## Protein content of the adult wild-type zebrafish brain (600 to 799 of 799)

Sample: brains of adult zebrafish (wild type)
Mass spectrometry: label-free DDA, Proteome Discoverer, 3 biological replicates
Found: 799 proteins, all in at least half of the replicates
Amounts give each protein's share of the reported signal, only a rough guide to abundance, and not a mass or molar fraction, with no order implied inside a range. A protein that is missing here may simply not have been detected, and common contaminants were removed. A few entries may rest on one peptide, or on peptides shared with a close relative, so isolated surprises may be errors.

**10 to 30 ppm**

| symbol | protein id | name |
| --- | --- | --- |
| aarsd1 | Q6DEJ5 | Alanyl-tRNA editing protein Aarsd1 |
| abhd14a | Q1LV46 | Protein ABHD14A |
| akr1a1b | Q568L5 | Aldo-keto reductase family 1 member A1-B |
| arl2bp | Q7SYL1 | ADP-ribosylation factor-like protein 2-binding protein |
| bltp1 | A0A0R4IES7 | Bridge-like lipid transfer protein family member 1 |
| borcs5 | Q5XIX8 | BLOC-1-related complex subunit 5 |
| celf1 | Q9IBD0 | CUGBP Elav-like family member 1 |
| celf3 | Q9IBD1 | CUGBP Elav-like family member 3 |
| chid1 | Q7SYK0 | Chitinase domain-containing protein 1 |
| chmp2a | Q7ZW25 | Charged multivesicular body protein 2a |
| clptm1 | Q6DEL2 | Putative lipid scramblase CLPTM1 |
| cnot1 | A1A5H6 | CCR4-NOT transcription complex subunit 1 |
| comta | F4ZGF2 | Catechol O-methyltransferase A |
| copb1 | Q66HV4 | Coatomer subunit beta |
| cops5 | Q6PC30 | COP9 signalosome complex subunit 5 |
| cops9 | Q6P6E6 | COP9 signalosome complex subunit 9 |
| csnk1g1 | Q5PRD4 | Casein kinase I isoform gamma-1 |
| cyp26b1 | Q6EIG3 | Cytochrome P450 26B1 |
| dap1b | Q9I9N0 | Death-associated protein-like 1 homolog |
| dennd11 | Q1LX49 | DENN domain-containing protein 11 |
| edc4 | Q1LUT1 | Enhancer of mRNA-decapping protein 4 |
| efnb2a | O73874 | Ephrin-B2a |
| eif2a | Q4QRJ7 | Eukaryotic translation initiation factor 2A |
| eif3d | Q6TH15 | Eukaryotic translation initiation factor 3 subunit D |
| eif4ebp3l | Q98TT6 | Eukaryotic translation initiation factor 4E-binding protein 3-like |
| emc6 | Q6P0F0 | ER membrane protein complex subunit 6 |
| emc7 | Q5TYV0 | Endoplasmic reticulum membrane protein complex subunit 7 |
| epha4a | O13148 | Ephrin type-A receptor 4a |
| es1 | Q90257 | ES1 protein, mitochondrial |
| fam32al | Q6GQN4 | Protein FAM32A-like |
| fdx2 | Q08C57 | Ferredoxin-2, mitochondrial |
| fgf1 | Q6PBT8 | Putative fibroblast growth factor 1 |
| gnb5b | Q6PBY0 | Guanine nucleotide-binding protein subunit beta-5b |
| gskip | Q7ZWI4 | GSK3-beta interaction protein |
| haao | Q5U3F8 | 3-hydroxyanthranilate 3,4-dioxygenase |
| hopx | Q8AYB8 | Homeodomain-only protein |
| hsdl1 | A5WWC6 | Inactive hydroxysteroid dehydrogenase-like protein 1 |
| hyi | Q7T3H9 | Putative hydroxypyruvate isomerase |
| ilvbl | Q6NV04 | 2-hydroxyacyl-CoA lyase 2 |
| impdh1b | Q5RGV1 | Inosine-5'-monophosphate dehydrogenase 1b |
| inip | Q7ZV26 | SOSS complex subunit C |
| irf2bp2b | Q7T2G1 | Interferon regulatory factor 2-binding protein 2-B |
| itpa | A5WVX0 | Inosine triphosphate pyrophosphatase |
| lamp5 | A8WFR0 | Lysosome-associated membrane glycoprotein 5 |
| lamtor3 | Q503S6 | Ragulator complex protein LAMTOR3 |
| leg1a | A5PF61 | Protein leg1a |
| leo1 | Q6NYV9 | RNA polymerase-associated protein LEO1 |
| lhfpl2a | Q6P0C6 | LHFPL tetraspan subfamily member 2a protein |
| lyrm9 | B3DFV0 | LYR motif-containing protein 9 |
| Maco1a | Q2TLY2 | Macoilin-1 |
| mapda | Q4V9P6 | N6-Methyl-AMP deaminase |
| mettl26 | Q7ZVJ8 | Methyltransferase-like 26 |
| miga1 | Q5XJS0 | Mitoguardin 1 |
| mrpl15 | Q6DGM3 | Large ribosomal subunit protein uL15m |
| msrb2 | Q6NW52 | Methionine-R-sulfoxide reductase B2, mitochondrial |
| mt-co1 | Q9MIY8 | Cytochrome c oxidase subunit 1 |
| mt2 | Q7ZSY6 | Metallothionein-2 |
| mtarc1 | Q58EJ9 | Mitochondrial amidoxime-reducing component 1 |
| mttp | A0A0R4IVV0 | Microsomal triglyceride transfer protein large subunit |
| mylk3 | A8C984 | Myosin light chain kinase 3 |
| mynn | Q7ZVR6 | Myoneurin |
| mzt1 | P0C8Y1 | Mitotic-spindle organizing protein 1 |
| mzt2 | Q6DC17 | Mitotic-spindle organizing protein 2 |
| nae1 | Q7SXP2 | NEDD8-activating enzyme E1 regulatory subunit |
| optn | Q5RI56 | Optineurin |
| osgep | Q5RHZ6 | tRNA N6-adenosine threonylcarbamoyltransferase |
| paf1 | Q4U0S5 | RNA polymerase II-associated factor 1 homolog |
| pam16 | Q6PBL0 | Mitochondrial import inner membrane translocase subunit tim16 |
| pdcd10a | Q6PHH3 | Programmed cell death protein 10-A |
| pm20d1.2 | Q08BB2 | N-fatty-acyl-amino acid synthase/hydrolase PM20D1.2 |
| ppm1h | Q05AL2 | Protein phosphatase 1H |
| ppp1r11 | Q568K2 | E3 ubiquitin-protein ligase PPP1R11 |
| prkrip1 | Q568A0 | PRKR-interacting protein 1 homolog |
| Q0P3X7 | Q0P3X7 | Synaptic plasticity regulator PANTS |
| qkia | Q6P0D0 | Protein quaking-A |
| ric8a | Q642H7 | Chaperone Ric-8A |
| selenow | Q568W0 | Selenoprotein W |
| sephs3 | Q66I14 | Selenide, water dikinase 3 |
| sept8a | Q642H3 | Septin-8-A |
| serhl | A2BGU9 | Serine hydrolase-like protein |
| sh3bgrl2 | Q6GMK7 | SH3 domain-binding glutamic acid-rich-like protein 2 |
| smad2 | Q9I9P9 | Mothers against decapentaplegic homolog 2 |
| smarcb1a | Q5U379 | SWI/SNF-related matrix-associated actin-dependent regulator of chromatin subfamily B member 1-A |
| smg6 | A0A0R4IZ84 | Telomerase-binding protein EST1A |
| snrpe | Q7ZUG0 | Small nuclear ribonucleoprotein E |
| sphkap | Q1LV19 | A-kinase anchor protein SPHKAP |
| stk3 | Q7ZUQ3 | Serine/threonine-protein kinase 3 |
| sult1st3 | Q7T2V2 | Cytosolic sulfotransferase 3 |
| tada3 | Q7SY21 | Transcriptional adapter 3 |
| taf2 | Q32PW3 | Transcription initiation factor TFIID subunit 2 |
| tapt1 | A2BIE7 | Transmembrane anterior posterior transformation protein 1 homolog |
| thsd7aa | A7MBS7 | Thrombospondin type-1 domain-containing protein 7A |
| tmem163b | F2Z4R5 | Transmembrane protein 163b |
| tmem178b | Q1L8F4 | Transmembrane protein 178B |
| tmem63c | X1WEM4 | Osmosensitive cation channel TMEM63C |
| trip12 | F1RCR6 | E3 ubiquitin-protein ligase TRIP12 |
| ttk | Q8AYG3 | Dual specificity protein kinase Ttk |
| uba2 | Q7SXG4 | SUMO-activating enzyme subunit 2 |
| ufl1 | Q6PGY6 | E3 UFM1-protein ligase 1 |
| vimp | Q0VFV6 | Selenoprotein S |
| vps33b | Q58EN8 | Vacuolar protein sorting-associated protein 33B |
| vrk1 | Q7ZUS1 | Serine/threonine-protein kinase VRK1 |
| wbp11 | Q6P0D5 | WW domain-binding protein 11 |
| wdsub1 | A0AUS0 | WD repeat, SAM and U-box domain-containing protein 1 |
| zc3h18 | Q1LUE5 | Zinc finger CCCH domain-containing protein 18 |
| zgc:85789 | Q6NWE0 | Ester hydrolase C11orf54 homolog |
| znf423 | A1L1R6 | Zinc finger protein 423 |
| znf687b | F6NSX9 | Zinc finger protein 687b |

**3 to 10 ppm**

| symbol | accession | description |
| --- | --- | --- |
| abracl | Q6TGV7 | Costars family protein ABRACL |
| ankrd29 | Q502M6 | Ankyrin repeat domain-containing protein 29 |
| aup1 | Q6PBN5 | Lipid droplet-regulating VLDL assembly factor AUP1 |
| bpnt2 | Q2YDR3 | Inositol monophosphatase 3 |
| bud31 | Q567Z7 | Protein BUD31 homolog |
| bzw1a | Q6PD83 | eIF5-mimic protein 2-A |
| ccdc102a | Q6NZW0 | Coiled-coil domain-containing protein 102A |
| chmp2b | Q6NXD2 | Charged multivesicular body protein 2b |
| clptm1l | Q6DHU1 | Lipid scramblase CLPTM1L |
| comtb | A4IG53 | Catechol O-methyltransferase B |
| cse1l | Q7SZC2 | Exportin-2 |
| cwc27 | Q7ZW86 | Spliceosome-associated protein CWC27 homolog |
| dsc2l | F1QSQ0 | Desmocollin 2-like protein |
| ecsit | Q08CK1 | Evolutionarily conserved signaling intermediate in Toll pathway, mitochondrial |
| ephb4b | O73878 | Ephrin type-B receptor 4b |
| exoc7 | E7FC72 | Exocyst complex component 7 |
| Fam174b | Q1LVN1 | Membrane protein FAM174B |
| fuom | Q7ZZ03 | Fucose mutarotase |
| gatd1 | Q3B7H1 | Glutamine amidotransferase-like class 1 domain-containing protein 1 |
| golga5 | Q7SXE4 | Golgin subfamily A member 5 |
| hdhd2 | Q5BJJ5 | Haloacid dehalogenase-like hydrolase domain-containing protein 2 |
| hnmt | Q6DC37 | Histamine N-methyltransferase |
| hycc1 | Q6P121 | Hyccin |
| iyd | E7FDV5 | Iodotyrosine deiodinase |
| kcmf1 | Q7T321 | E3 ubiquitin-protein ligase KCMF1 |
| kctd7 | Q0VFV7 | BTB/POZ domain-containing protein KCTD7 |
| kita | Q8JFR5 | Mast/stem cell growth factor receptor kita |
| lgalsl | Q1ECW6 | Galectin-related protein |
| lingo1b | Q66HV9 | Leucine-rich repeat and immunoglobulin-like domain-containing nogo receptor-interacting protein 1-B |
| lrfn1l | A8WGA3 | Leucine-rich repeat and fibronectin type III domain-containing protein 1-like protein |
| med10 | Q0VIA1 | Mediator of RNA polymerase II transcription subunit 10 |
| med21 | Q7ZTI5 | Mediator of RNA polymerase II transcription subunit 21 |
| med22 | A5WUL3 | Mediator of RNA polymerase II transcription subunit 22 |
| miga2 | Q5BLE2 | Mitoguardin 2 |
| mrpl24 | Q6DH02 | Large ribosomal subunit protein uL24m |
| mrpl4 | Q503X2 | Large ribosomal subunit protein uL4m |
| mrps7 | Q498Z6 | Small ribosomal subunit protein uS7m |
| mvb12a | Q7SXX7 | Multivesicular body subunit 12A |
| ndufaf5 | A3KP37 | Arginine-hydroxylase NDUFAF5, mitochondrial |
| ngly1 | Q503I8 | Peptide-N(4)-(N-acetyl-beta-glucosaminyl)asparagine amidase |
| nipbla | F5HSE3 | Nipped-B-like protein A |
| nt5c3 | Q7SYN4 | Cytosolic 5'-nucleotidase 3 |
| nup133 | F1QNV4 | Nuclear pore complex protein Nup133 |
| nxn | Q503L9 | Nucleoredoxin |
| osgepl1 | Q32LQ3 | tRNA N6-adenosine threonylcarbamoyltransferase, mitochondrial |
| patl1 | A2RRV3 | Protein PAT1 homolog 1 |
| phf14 | A0A286Y9D1 | PHD finger protein 14 |
| pi4k2a | Q6PE18 | Phosphatidylinositol 4-kinase type 2-alpha |
| plcd3a | A5D6R3 | 1-phosphatidylinositol 4,5-bisphosphate phosphodiesterase delta-3-A |
| pomgnt2 | Q5NDE5 | Protein O-linked-mannose beta-1,4-N-acetylglucosaminyltransferase 2 |
| ptdss1 | Q803C9 | Phosphatidylserine synthase 1 |
| rho | P35359 | Rhodopsin |
| rilpl2 | A4IGC3 | RILP-like protein 2 |
| rnf141 | Q6IV56 | RING finger protein 141 |
| rnf207b | E9QHE3 | RING finger protein 207 |
| scoca | Q08BG7 | Short coiled-coil protein A |
| slc16a2 | G8XYX6 | Monocarboxylate transporter 8 |
| slc25a39 | Q7SXW0 | Mitochondrial glutathione transporter SLC25A39 |
| slc44a5a | A5PMW0 | Choline transporter-like protein 5-A |
| Slc4a3 | A0A096X8J7 | Anion exchange protein 3 |
| sprn | Q1JPW9 | Shadow of prion protein |
| srp54 | Q7ZVN5 | Signal recognition particle subunit SRP54 |
| stx18 | Q4VBI7 | Syntaxin-18 |
| tamm41 | Q3B7H2 | Phosphatidate cytidylyltransferase, mitochondrial |
| tenm3 | Q9W7R4 | Teneurin-3 |
| terf2ip | Q6NYJ3 | Telomeric repeat-binding factor 2-interacting protein 1 |
| timm10b | Q568N4 | Mitochondrial import inner membrane translocase subunit Tim10 B |
| timm23 | Q7T2P6 | Mitochondrial import inner membrane translocase subunit Tim23 |
| tmem106b | Q1LWC2 | Transmembrane protein 106B |
| tmem201 | A4IG66 | Transmembrane protein 201 |
| tmem223 | Q6DC58 | Transmembrane protein 223 |
| tpp1 | F8W2M8 | Tripeptidyl-peptidase 1 |
| trappc13 | Q6PBY7 | Trafficking protein particle complex subunit 13 |
| trappc2 | Q08CN0 | Trafficking protein particle complex subunit 2 |
| tsr2 | Q3KRG3 | Pre-rRNA-processing protein TSR2 homolog |
| uba3 | Q7ZVX6 | NEDD8-activating enzyme E1 catalytic subunit |
| upf1 | F1RCY6 | Regulator of nonsense transcripts 1 |
| usp46 | A5WWB0 | Ubiquitin carboxyl-terminal hydrolase 46 |
| vangl2 | Q8UVJ6 | Vang-like protein 2 |
| vwa8 | B0R0T1 | von Willebrand factor A domain-containing protein 8 |
| vwc2l | B0UZC8 | von Willebrand factor C domain-containing protein 2-like |
| wdr18 | Q68EI0 | WD repeat-containing protein 18 |
| znf704 | Q1LY51 | Zinc finger protein 704 |

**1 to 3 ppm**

| gene or accession | accession | description |
| --- | --- | --- |
| baz1b | A2BIL7 | Tyrosine-protein kinase BAZ1B |
| cpsf1 | A0A0R4IC37 | Cleavage and polyadenylation specificity factor subunit 1 |
| dync1i2a | E7F6H7 | Dynein, cytoplasmic 1, intermediate chain 2a |
| ebf1a | A0A0R4IWI1 | Transcription factor COE1-A |
| lrrc59 | Q6NWG1 | Leucine-rich repeat-containing protein 59 |
| otomp | Q0VIL3 | Otolith matrix protein 1 |
| P0C8Y2 | P0C8Y2 | UPF0729 protein C18orf32 homolog |
| s100z | Q503K9 | Protein S100-Z |
| ubap1 | F6P6X0 | Ubiquitin-associated protein 1 |